== Proteome of single hepatocytes laser-microdissected from human liver sections (rows 1–261 of 2089) ==

Formalin-fixed, paraffin-embedded liver sections from surgical patients were stained for glutamine synthetase (a pericentral marker) and argininosuccinate synthetase (a periportal marker). Individual hepatocytes were then cut out by laser microdissection at positions spread along the axis from the portal to the central vein. Each cell was analysed by label-free mass spectrometry. Cells from healthy and diseased livers, and from all positions along the lobule, are combined here.

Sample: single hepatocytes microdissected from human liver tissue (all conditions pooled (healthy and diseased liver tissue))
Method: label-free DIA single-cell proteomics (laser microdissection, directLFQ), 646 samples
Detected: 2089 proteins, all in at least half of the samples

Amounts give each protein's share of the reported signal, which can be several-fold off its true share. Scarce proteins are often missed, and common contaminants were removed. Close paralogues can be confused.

gene,accession,protein,abundance (%),detected in
CPS1,P31327,"Carbamoyl-phosphate synthase [ammonia], mitochondrial",2.1,645/646
ADH4,P08319,All-trans-retinol dehydrogenase [NAD(+)] ADH4,1.8,644/646
ACTB/ACTG1,P60709,"Actin, cytoplasmic 1",1.8,646/646
ADH1B,P00325,All-trans-retinol dehydrogenase [NAD(+)] ADH1B,1.6,646/646
HMGCS2,P54868,"Hydroxymethylglutaryl-CoA synthase, mitochondrial",1.6,644/646
ALDH2,P05091,"Aldehyde dehydrogenase, mitochondrial",1.3,646/646
GAPDH,P04406,Glyceraldehyde-3-phosphate dehydrogenase,1.3,646/646
AGXT,P21549,Alanine--glyoxylate aminotransferase,1.3,646/646
H4C1,P62805,Histone H4,1.2,634/646
FABP1,P07148,"Fatty acid-binding protein, liver",1.2,645/646
KRT18,P05783,"Keratin, type I cytoskeletal 18",1.1,646/646
DCXR,Q7Z4W1,L-xylulose reductase,1,646/646
ACAA2,P42765,"3-ketoacyl-CoA thiolase, mitochondrial",0.86,646/646
ALDH1A1,P00352,Aldehyde dehydrogenase 1A1,0.76,646/646
BHMT,Q93088,Betaine--homocysteine S-methyltransferase 1,0.72,644/646
ACAT1,P24752,"Acetyl-CoA acetyltransferase, mitochondrial",0.7,646/646
GLUD1,P00367,"Glutamate dehydrogenase 1, mitochondrial",0.69,646/646
EPHX1,P07099,Epoxide hydrolase 1,0.69,646/646
KRT8,P05787,"Keratin, type II cytoskeletal 8",0.64,646/646
ASS1,P00966,Argininosuccinate synthase,0.62,645/646
ACSL1,P33121,Long-chain-fatty-acid--CoA ligase 1,0.61,645/646
ACAA1,P09110,"3-ketoacyl-CoA thiolase, peroxisomal",0.58,645/646
ATP5F1A,P25705,"ATP synthase F(1) complex subunit alpha, mitochondrial",0.58,646/646
SORD,Q00796,Sorbitol dehydrogenase,0.58,646/646
PCK2,Q16822,"Phosphoenolpyruvate carboxykinase [GTP], mitochondrial",0.57,645/646
ADH1C,P00326,Alcohol dehydrogenase 1C,0.56,643/646
H2AX,P16104,Histone H2AX,0.52,625/646
IDH1,O75874,Isocitrate dehydrogenase [NADP] cytoplasmic,0.51,646/646
CES1,P23141,Liver carboxylesterase 1,0.49,645/646
PRDX6,P30041,Peroxiredoxin-6,0.48,646/646
H1-4,P10412,Histone H1.4,0.48,618/646
PRDX3,P30048,"Thioredoxin-dependent peroxide reductase, mitochondrial",0.46,646/646
ALDH4A1,P30038,"Delta-1-pyrroline-5-carboxylate dehydrogenase, mitochondrial",0.46,644/646
HSPE1,P61604,"10 kDa heat shock protein, mitochondrial",0.46,646/646
DECR1,Q16698,"2,4-dienoyl-CoA reductase [(3E)-enoyl-CoA-producing], mitochondrial",0.45,646/646
EHHADH,Q08426,Peroxisomal bifunctional enzyme,0.44,642/646
ACSM2B,Q68CK6,"Acyl-coenzyme A synthetase ACSM2B, mitochondrial",0.44,642/646
ENO1,P06733,Alpha-enolase,0.44,646/646
CAT,P04040,Catalase,0.42,646/646
ALDOB,P05062,Fructose-bisphosphate aldolase B,0.42,644/646
GSTA2,P09210,Glutathione S-transferase A2,0.41,639/646
ADH1A,P07327,Alcohol dehydrogenase 1A,0.41,641/646
P4HB,P07237,Protein disulfide-isomerase,0.41,646/646
SHMT1,P34896,"Serine hydroxymethyltransferase, cytosolic",0.4,646/646
ACADM,P11310,"Medium-chain specific acyl-CoA dehydrogenase, mitochondrial",0.39,646/646
UBB/UBC/RPS27A/…,P0CG47,Polyubiquitin-B,0.39,646/646
SULT2A1,Q06520,Sulfotransferase 2A1,0.35,645/646
TST,Q16762,Thiosulfate sulfurtransferase,0.35,645/646
PRDX4,Q13162,Peroxiredoxin-4,0.33,646/646
HBA1,P69905,Hemoglobin subunit alpha,0.33,646/646
ALDH1L1,O75891,Cytosolic 10-formyltetrahydrofolate dehydrogenase,0.33,640/646
MAT1A,Q00266,S-adenosylmethionine synthase isoform type-1,0.33,643/646
ACADSB,P45954,"Short/branched chain specific acyl-CoA dehydrogenase, mitochondrial",0.32,643/646
ATP5F1B,P06576,"ATP synthase F(1) complex subunit beta, mitochondrial",0.32,646/646
CIDEB,Q9UHD4,Lipid transferase CIDEB,0.32,644/646
HSP90AA1,P07900,Heat shock protein HSP 90-alpha,0.31,646/646
FTCD,O95954,Formimidoyltransferase-cyclodeaminase,0.31,643/646
HSPD1,P10809,"60 kDa heat shock protein, mitochondrial",0.31,646/646
ABAT,P80404,"4-aminobutyrate aminotransferase, mitochondrial",0.31,642/646
HSP90B1,P14625,Endoplasmin,0.31,646/646
HSD17B4,P51659,Peroxisomal multifunctional enzyme type 2,0.3,646/646
PGRMC1,O00264,Membrane-associated progesterone receptor component 1,0.3,646/646
MTHFD1,P11586,"C-1-tetrahydrofolate synthase, cytoplasmic",0.3,646/646
UGP2,Q16851,UTP--glucose-1-phosphate uridylyltransferase,0.3,646/646
MDH2,P40926,"Malate dehydrogenase, mitochondrial",0.3,646/646
CYP2C9,P11712,Cytochrome P450 2C9,0.29,640/646
HSP90AB1,P08238,Heat shock protein HSP 90-beta,0.29,646/646
ARG1,P05089,Arginase-1,0.29,646/646
ETFB,P38117,Electron transfer flavoprotein subunit beta,0.28,645/646
ALDH6A1,Q02252,"Methylmalonate-semialdehyde/malonate-semialdehyde dehydrogenase [acylating], mitochondrial",0.28,646/646
PRDX1,Q06830,Peroxiredoxin-1,0.28,646/646
PDIA3,P30101,Protein disulfide-isomerase A3,0.28,646/646
HSPA6,P17066,Heat shock 70 kDa protein 6,0.27,621/646
TUBA1A,Q71U36,Tubulin alpha-1A chain,0.27,646/646
HSPA8,P11142,Heat shock cognate 71 kDa protein,0.27,646/646
COL1A1,P02452,Collagen alpha-1(I) chain,0.26,621/646
HNRNPA2B1,P22626,Heterogeneous nuclear ribonucleoproteins A2/B1,0.25,641/646
MAOA,P21397,Amine oxidase [flavin-containing] A,0.25,644/646
OTC,P00480,"Ornithine transcarbamylase, mitochondrial",0.25,641/646
GRHPR,Q9UBQ7,Glyoxylate reductase/hydroxypyruvate reductase,0.24,643/646
GOT2,P00505,"Aspartate aminotransferase, mitochondrial",0.24,646/646
HSPA5,P11021,Endoplasmic reticulum chaperone BiP,0.24,646/646
UGT2B7,P16662,UDP-glucuronosyltransferase 2B7,0.23,640/646
HSPB1,P04792,Heat shock protein beta-1,0.23,646/646
SLC25A3,Q00325,Solute carrier family 25 member 3,0.22,646/646
PEBP1,P30086,Phosphatidylethanolamine-binding protein 1,0.22,646/646
CALR,P27797,Calreticulin,0.21,646/646
GATM,P50440,"Glycine amidinotransferase, mitochondrial",0.21,644/646
AKR1C3,P42330,Aldo-keto reductase family 1 member C3,0.21,639/646
SLC25A5,P05141,ADP/ATP translocase 2,0.21,646/646
UGT2B4,P06133,UDP-glucuronosyltransferase 2B4,0.21,641/646
HADHA,P40939,"Trifunctional enzyme subunit alpha, mitochondrial",0.21,646/646
TGM2,P21980,Protein-glutamine gamma-glutamyltransferase 2,0.2,643/646
H2BC12/H2BC5/H2BC4/…,O60814,Histone H2B type 1-K,0.2,608/646
EEF1A1,P68104,Elongation factor 1-alpha 1,0.2,646/646
FASN,P49327,Fatty acid synthase,0.2,644/646
HADH,Q16836,"Hydroxyacyl-coenzyme A dehydrogenase, mitochondrial",0.2,645/646
ECH1,Q13011,"Delta(3,5)-Delta(2,4)-dienoyl-CoA isomerase, mitochondrial",0.2,646/646
HSPA9,P38646,"Stress-70 protein, mitochondrial",0.2,646/646
ACOT1,Q86TX2,Acyl-coenzyme A thioesterase 1,0.2,645/646
LDHA,P00338,L-lactate dehydrogenase A chain,0.2,646/646
SCP2,P22307,Sterol carrier protein 2,0.19,645/646
PBLD,P30039,Phenazine biosynthesis-like domain-containing protein,0.19,638/646
NMI,Q13287,N-myc-interactor,0.19,511/646
PHB2,Q99623,Prohibitin-2,0.19,646/646
PHB1,P35232,Prohibitin 1,0.18,646/646
CYP1A2,P05177,Cytochrome P450 1A2,0.18,535/646
ACADS,P16219,"Short-chain specific acyl-CoA dehydrogenase, mitochondrial",0.18,645/646
PYGL,P06737,"Glycogen phosphorylase, liver form",0.18,646/646
IGHG1,P01857,Immunoglobulin heavy constant gamma 1,0.18,646/646
MTTP,P55157,Microsomal triglyceride transfer protein large subunit,0.18,641/646
HADHB,P55084,"Trifunctional enzyme subunit beta, mitochondrial",0.18,646/646
PPIA,P62937,Peptidyl-prolyl cis-trans isomerase A,0.17,646/646
UGT2B15,P54855,UDP-glucuronosyltransferase 2B15,0.17,642/646
COX5B,P10606,"Cytochrome c oxidase subunit 5B, mitochondrial",0.17,646/646
CYP2A6,P11509,Cytochrome P450 2A6,0.17,642/646
PHGDH,O43175,D-3-phosphoglycerate dehydrogenase,0.17,645/646
TXN,P10599,Thioredoxin,0.17,646/646
ECHS1,P30084,"Enoyl-CoA hydratase, mitochondrial",0.17,644/646
PGK1,P00558,Phosphoglycerate kinase 1,0.17,646/646
ACOX1,Q15067,Peroxisomal acyl-coenzyme A oxidase 1,0.17,641/646
LMNA,P02545,Prelamin-A/C,0.17,618/646
ALDH1B1,P30837,"Aldehyde dehydrogenase X, mitochondrial",0.16,643/646
DDT,P30046,D-dopachrome decarboxylase,0.16,641/646
RPL6,Q02878,Large ribosomal subunit protein eL6,0.16,646/646
REEP6,Q96HR9,Receptor expression-enhancing protein 6,0.16,642/646
CYP4A11,Q02928,Cytochrome P450 4A11,0.16,638/646
HSD17B6,O14756,17-beta-hydroxysteroid dehydrogenase type 6,0.16,640/646
COL1A2,P08123,Collagen alpha-2(I) chain,0.16,615/646
EPHX2,P34913,Bifunctional epoxide hydrolase 2,0.16,639/646
GSTK1,Q9Y2Q3,Glutathione S-transferase kappa 1,0.16,645/646
PFN1,P07737,Profilin-1,0.16,646/646
ADH5,P11766,Alcohol dehydrogenase class-3,0.16,642/646
TUFM,P49411,"Elongation factor Tu, mitochondrial",0.16,646/646
ADH6,P28332,Alcohol dehydrogenase 6,0.16,637/646
AKR7A3,O95154,Aldo-keto reductase family 7 member A3,0.16,640/646
CYB5A,P00167,Cytochrome b5,0.15,645/646
ALDH7A1,P49419,Alpha-aminoadipic semialdehyde dehydrogenase,0.15,646/646
IDH2,P48735,"Isocitrate dehydrogenase [NADP], mitochondrial",0.15,646/646
ECHDC2,Q86YB7,"Enoyl-CoA hydratase domain-containing protein 2, mitochondrial",0.15,638/646
HPD,P32754,4-hydroxyphenylpyruvate dioxygenase,0.15,643/646
RPS6,P62753,Small ribosomal subunit protein eS6,0.15,646/646
RPS8,P62241,Small ribosomal subunit protein eS8,0.15,641/646
TUBB,P07437,Tubulin beta chain,0.15,646/646
FTL,P02792,Ferritin light chain,0.15,600/646
ALDH5A1,P51649,"Succinate-semialdehyde dehydrogenase, mitochondrial",0.15,644/646
SHMT2,P34897,"Serine hydroxymethyltransferase, mitochondrial",0.15,645/646
PAH,P00439,Phenylalanine-4-hydroxylase,0.14,639/646
ENO3,P13929,Beta-enolase,0.14,644/646
HAO1,Q9UJM8,2-Hydroxyacid oxidase 1,0.14,640/646
SLC25A13,Q9UJS0,"Electrogenic aspartate/glutamate antiporter SLC25A13, mitochondrial",0.14,644/646
GALK1,P51570,Galactokinase,0.14,641/646
AOX1,Q06278,Aldehyde oxidase,0.14,640/646
SLC27A5,Q9Y2P5,Long-chain fatty acid transport protein 5,0.14,640/646
PDIA6,Q15084,Protein disulfide-isomerase A6,0.14,646/646
RPL23A,P62750,Large ribosomal subunit protein uL23,0.13,643/646
AADAC,P22760,Arylacetamide deacetylase,0.13,639/646
GANAB,Q14697,Neutral alpha-glucosidase AB,0.13,646/646
RPL18,Q07020,Large ribosomal subunit protein eL18,0.13,645/646
CMBL,Q96DG6,Carboxymethylenebutenolidase homolog,0.13,643/646
CYP3A4,P08684,Cytochrome P450 3A4,0.12,567/646
RPL13,P26373,Large ribosomal subunit protein eL13,0.12,644/646
RPN1,P04843,Dolichyl-diphosphooligosaccharide--protein glycosyltransferase subunit 1,0.12,646/646
PPIB,P23284,Peptidyl-prolyl cis-trans isomerase B,0.12,638/646
CTSD,P07339,Cathepsin D,0.12,643/646
NNT,Q13423,"NAD(P) transhydrogenase, mitochondrial",0.12,645/646
PSME1,Q06323,Proteasome activator complex subunit 1,0.12,646/646
ACTN4,O43707,Alpha-actinin-4,0.12,645/646
PDIA4,P13667,Protein disulfide-isomerase A4,0.12,646/646
AK2,P54819,"Adenylate kinase 2, mitochondrial",0.12,645/646
SLC25A12,O75746,"Electrogenic aspartate/glutamate antiporter SLC25A12, mitochondrial",0.11,565/646
ECI1,P42126,"Enoyl-CoA delta isomerase 1, mitochondrial",0.11,646/646
AIFM1,O95831,"Apoptosis-inducing factor 1, mitochondrial",0.11,644/646
IVD,P26440,"Isovaleryl-CoA dehydrogenase, mitochondrial",0.11,639/646
SEC14L2,O76054,SEC14-like protein 2,0.11,637/646
AK3,Q9UIJ7,"GTP:AMP phosphotransferase AK3, mitochondrial",0.11,644/646
POR,P16435,NADPH--cytochrome P450 reductase,0.11,644/646
SOD2,P04179,"Superoxide dismutase [Mn], mitochondrial",0.11,646/646
GSTO1,P78417,Glutathione S-transferase omega-1,0.11,646/646
GLDC,P23378,"Glycine dehydrogenase (decarboxylating), mitochondrial",0.11,629/646
HSD17B13,Q7Z5P4,17-beta-hydroxysteroid dehydrogenase 13,0.11,612/646
FKBP2,P26885,Peptidyl-prolyl cis-trans isomerase FKBP2,0.11,646/646
PC,P11498,"Pyruvate carboxylase, mitochondrial",0.11,644/646
ATP5PD,O75947,"ATP synthase peripheral stalk subunit d, mitochondrial",0.11,646/646
AKR1D1,P51857,Aldo-keto reductase family 1 member D1,0.11,630/646
TMT1A,Q9H8H3,Thiol S-methyltransferase TMT1A,0.11,645/646
TKFC,Q3LXA3,Triokinase/FMN cyclase,0.11,640/646
HMGCL,P35914,"Hydroxymethylglutaryl-CoA lyase, mitochondrial",0.11,644/646
ALDH3A2,P51648,Aldehyde dehydrogenase family 3 member A2,0.1,645/646
ANXA6,P08133,Annexin A6,0.1,645/646
PIPOX,Q9P0Z9,Peroxisomal sarcosine oxidase,0.1,641/646
DPYS,Q14117,Dihydropyrimidinase,0.1,640/646
COL14A1,Q05707,Collagen alpha-1(XIV) chain,0.1,576/646
RPL12,P30050,Large ribosomal subunit protein uL11,0.1,646/646
ACOX2,Q99424,Peroxisomal acyl-coenzyme A oxidase 2,0.1,640/646
MMUT,P22033,"Methylmalonyl-CoA mutase, mitochondrial",0.1,642/646
SLC2A2,P11168,"Solute carrier family 2, facilitated glucose transporter member 2",0.1,637/646
SUCLG2,Q96I99,"Succinate--CoA ligase [GDP-forming] subunit beta, mitochondrial",0.1,646/646
HNRNPC,P07910,Heterogeneous nuclear ribonucleoproteins C1/C2,0.1,598/646
ALDH9A1,P49189,4-trimethylaminobutyraldehyde dehydrogenase,0.1,646/646
HSPA1A/HSPA1B,P0DMV8,Heat shock 70 kDa protein 1A,0.1,646/646
FMO3,P31513,Flavin-containing monooxygenase 3,0.099,638/646
COX6C,P09669,Cytochrome c oxidase subunit 6C,0.099,643/646
FH,P07954,"Fumarate hydratase, mitochondrial",0.099,646/646
ABHD14B,Q96IU4,Putative protein-lysine deacylase ABHD14B,0.098,645/646
HSD11B1,P28845,11-beta-hydroxysteroid dehydrogenase 1,0.097,640/646
SDHB,P21912,"Succinate dehydrogenase [ubiquinone] iron-sulfur subunit, mitochondrial",0.096,645/646
CNDP2,Q96KP4,Cytosolic non-specific dipeptidase,0.096,646/646
CRYZ,Q08257,Quinone oxidoreductase,0.096,645/646
RPS25,P62851,Small ribosomal subunit protein eS25,0.095,645/646
ALB,P02768,Albumin,0.095,646/646
BHMT2,Q9H2M3,S-methylmethionine--homocysteine S-methyltransferase BHMT2,0.094,621/646
GBE1,Q04446,"1,4-alpha-glucan-branching enzyme",0.094,642/646
SELENBP1,Q13228,Methanethiol oxidase,0.094,645/646
PECR,Q9BY49,Peroxisomal trans-2-enoyl-CoA reductase,0.093,637/646
RPS14,P62263,Small ribosomal subunit protein uS11,0.092,638/646
HGD,Q93099,"Homogentisate 1,2-dioxygenase",0.092,639/646
SULT1A1,P50225,Sulfotransferase 1A1,0.092,636/646
SRSF3,P84103,Serine/arginine-rich splicing factor 3,0.091,592/646
RPL27A,P46776,Large ribosomal subunit protein uL15,0.091,644/646
PRXL2A,Q9BRX8,Peroxiredoxin-like 2A,0.091,644/646
ASL,P04424,Argininosuccinate lyase,0.089,643/646
NADK2,Q4G0N4,"NAD kinase 2, mitochondrial",0.088,642/646
SYNM,O15061,Synemin,0.088,639/646
UGDH,O60701,UDP-glucose 6-dehydrogenase,0.088,641/646
RPL7A,P62424,Large ribosomal subunit protein eL8,0.088,645/646
SFXN1,Q9H9B4,Sideroflexin-1,0.088,641/646
APMAP,Q9HDC9,Adipocyte plasma membrane-associated protein,0.087,646/646
RPL4,P36578,Large ribosomal subunit protein uL4,0.087,645/646
AKR1C4,P17516,Aldo-keto reductase family 1 member C4,0.086,639/646
SLC27A2,O14975,Long-chain fatty acid transport protein 2,0.085,641/646
ERP29,P30040,Endoplasmic reticulum resident protein 29,0.085,645/646
TUBB4B,P68371,Tubulin beta-4B chain,0.085,646/646
BDH1,Q02338,"D-beta-hydroxybutyrate dehydrogenase, mitochondrial",0.084,633/646
RPLP2,P05387,Large ribosomal subunit protein P2,0.084,646/646
RPS9,P46781,Small ribosomal subunit protein uS4,0.084,646/646
HSD17B10,Q99714,3-hydroxyacyl-CoA dehydrogenase type-2,0.084,644/646
APOA1,P02647,Apolipoprotein A-I,0.083,645/646
ETFDH,Q16134,"Electron transfer flavoprotein-ubiquinone oxidoreductase, mitochondrial",0.083,640/646
DLST,P36957,"Dihydrolipoyllysine-residue succinyltransferase component of 2-oxoglutarate dehydrogenase complex, mitochondrial",0.083,646/646
RPS13,P62277,Small ribosomal subunit protein uS15,0.083,644/646
ALAD,P13716,Delta-aminolevulinic acid dehydratase,0.082,641/646
CYP2E1,P05181,Cytochrome P450 2E1,0.082,578/646
PKLR,P30613,Pyruvate kinase PKLR,0.082,646/646
LMAN1,P49257,Protein ERGIC-53,0.081,644/646
EEF2,P13639,Elongation factor 2,0.081,646/646
UGT2B10,P36537,UDP-glucuronosyltransferase 2B10,0.081,620/646
HAGH,Q16775,"Hydroxyacylglutathione hydrolase, mitochondrial",0.081,638/646
HSD17B8,Q92506,(3R)-3-hydroxyacyl-CoA dehydrogenase,0.08,639/646
FDPS,P14324,Farnesyl pyrophosphate synthase,0.08,633/646
RPS18,P62269,Small ribosomal subunit protein uS13,0.08,643/646
MYL6,P60660,Myosin light polypeptide 6,0.079,646/646
HNRNPA1,P09651,Heterogeneous nuclear ribonucleoprotein A1,0.079,610/646
ATP5PO,P48047,"ATP synthase peripheral stalk subunit OSCP, mitochondrial",0.079,646/646
PGM1,P36871,Phosphoglucomutase-1,0.078,644/646
ATP5F1C,P36542,"ATP synthase F(1) complex subunit gamma, mitochondrial",0.078,646/646
HP,P00738,Haptoglobin,0.078,646/646
EEF1G,P26641,Elongation factor 1-gamma,0.077,646/646
NIT2,Q9NQR4,Omega-amidase NIT2,0.077,645/646
MLEC,Q14165,Malectin,0.077,643/646
GLYAT,Q6IB77,Glycine N-acyltransferase,0.077,632/646

Hepatocyte metabolism dominates the top of the list. It includes urea-cycle enzymes (CPS1, ASS1), alcohol and retinol dehydrogenases (ADH1A, ADH1B, ADH1C, ADH4), ketogenic HMGCS2, and mitochondrial and peroxisomal fatty-acid oxidation enzymes such as ACAA1, ACAA2, ACADM and EHHADH. Because cells from periportal and pericentral zones and from diseased tissue are pooled, zonated enzymes appear here at an average level and not at the level of any single zone. Values are each protein's share of the total signal, not absolute amounts. The 646 replicates are individual cells taken from only 18 people, so they are not independent donors.